**Mus musculus cAMP-dependent protein kinase inhibitor alpha (Pkia)**

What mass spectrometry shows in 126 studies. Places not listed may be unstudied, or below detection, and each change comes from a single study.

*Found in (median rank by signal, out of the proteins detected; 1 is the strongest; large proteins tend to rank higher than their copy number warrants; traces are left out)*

dentate gyrus: rank 1100 of 4700 (1 study)
skeletal muscle: rank 1000 of 3700 (10 studies, middle half 640 to 1300)
gastrocnemius muscle: rank 1200 of 4700 (2 studies, 1200 to 1300)
muscle-tendon junction: rank 1000 of 3400 (1 study)
cortex: rank 1200 of 4200 (3 studies, 1000 to 2300)
soleus muscle: rank 930 of 2400 (5 studies, 400 to 1300)
hypothalamus: rank 1200 of 3900 (7 studies, 770 to 1700)
dentate gyrus granule cell layer: rank 1200 of 3700 (1 study)
extensor digitorum longus muscle: rank 830 of 1600 (1 study)
rectus femoris muscle: rank 1200 of 2700 (1 study)
tibialis anterior muscle: rank 1100 of 2000 (1 study)
quadriceps muscle: rank 1500 of 4200 (2 studies, 1500 to 1600)
muscle: rank 1400 of 3500 (1 study)
flexor digitorum brevis muscle: rank 1000 of 1700 (1 study)
nucleus accumbens: rank 1600 of 3600 (2 studies, 1100 to 2100)
cerebral cortex: rank 2200 of 6700 (8 studies, middle half 2100 to 2700)
striatum: rank 2200 of 5700 (5 studies, 2000 to 5100)
corpus callosum: rank 2000 of 4500 (1 study)
brain: rank 2100 of 5100 (29 studies, middle half 1700 to 3000)
heart: rank 2100 of 4700 (15 studies, middle half 1500 to 2900)
motor cortex: rank 1400 of 2100 (1 study)
right ventricle: rank 2300 of 5100 (1 study)
cortical neurons: rank 2600 of 6500 (4 studies, 1600 to 4400)
spinal cord: rank 1900 of 3400 (2 studies, 1600 to 2200)
Purkinje cells: rank 1700 of 2600 (1 study)
hippocampal CA pyramidal cell layer: rank 2000 of 3800 (1 study)
hippocampus: rank 2400 of 4800 (18 studies, middle half 1800 to 2900)
muscle stem cells: rank 3000 of 6900 (1 study)
ventral tegmental area: rank 2100 of 3200 (1 study)
gonadal white adipocytes: rank 3200 of 7600 (1 study)
tendon: rank 2300 of 3600 (1 study)
embryonic cerebral cortex: rank 2800 of 5300 (1 study)
left atrium: rank 2800 of 5500 (1 study)
heart left ventricle: rank 2500 of 4200 (1 study)
cortico-hippocampal neurons: rank 2400 of 3800 (1 study)
cerebellum: rank 3300 of 6000 (6 studies, 1100 to 3400)
right atrium: rank 3100 of 5500 (1 study)
diaphragm: rank 3300 of 6100 (1 study)
forebrain: rank 3000 of 4700 (2 studies, 1000 to 5000)
left ventricle: rank 3200 of 4900 (3 studies, 2600 to 3700)
thalamus: rank 4400 of 8800 (1 study)
prefrontal cortex: rank 3600 of 5700 (2 studies, 3000 to 4200)
NIH-3T3 cells: rank 3800 of 5700 (1 study)
kidney: rank 4200 of 6800 (1 study)
retina: rank 4700 of 7700 (1 study)
mammary xenograft tumor (Homo sapiens with Mus musculus): rank 5300 of 8100 (1 study)

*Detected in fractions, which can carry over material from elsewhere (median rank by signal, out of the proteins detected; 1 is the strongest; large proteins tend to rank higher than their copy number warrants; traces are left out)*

cortical neuron neurites, neurites: rank 640 of 4500 (1 study)
cortical neuron soma, soma: rank 1000 of 5800 (1 study)

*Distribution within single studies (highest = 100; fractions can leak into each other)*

brain 100, kidney 13, liver 11
skeletal muscle 100, heart 47, brain 43, large intestine 9, down to small intestine 6

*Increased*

Tmed6 knockdown vs control [mouse MIN6 pancreatic beta-cells]: 1.5x (n=4)
P0 vs E17 [neocortex lysate of CD-1 mice]: 2.2x (n=3)
chronic hypoxia vs standard chow diet (normoxia) [right ventricle of adult mice]: 8.1x (n=4)

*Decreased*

4 weeks vs 1 week of age [brain of C57BL/6J mice]: 2.1x (n=9)
cyclopiazonic acid (36 h) vs untreated [cranial motor neurons induced from mouse embryonic stem cells]: 2.1x (n=2)
medium from Atg7 knockout adipocytes vs medium from wild type adipocytes, both on high-fat diet [medium conditioned for 24 h by gonadal white adipose tissue adipocytes from high-fat-diet-fed mice]: 2.9x (n=4)
heterozygous Chchd10 mutant knock-in vs wild type [heart tissue of mice]: 1.4x (n=4)

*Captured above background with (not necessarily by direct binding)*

APEX2-CDK3 proximity labeling vs control AAV [biotin-phenol proximity-labeled streptavidin pull-downs from AAV-infected primary mouse cortical neurons]: 3.6x (n=3)

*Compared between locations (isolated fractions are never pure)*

dentate gyrus granule cells vs CA pyramidal cells [Mus musculus]: 2.4x higher (n=2)
kidney vs brain [Mus musculus]: 8.1x lower (n=2)
liver vs brain [Mus musculus]: 9x lower (n=2)
right atrium vs right ventricle [heart tissue of mice]: 2.1x lower (n=3)
tendon vs central muscle [soleus muscle of mice, dissected into parts]: 6.7x lower (n=4)
tendon vs muscle-tendon junction [soleus muscle of mice, dissected into parts]: 3.4x lower (n=4)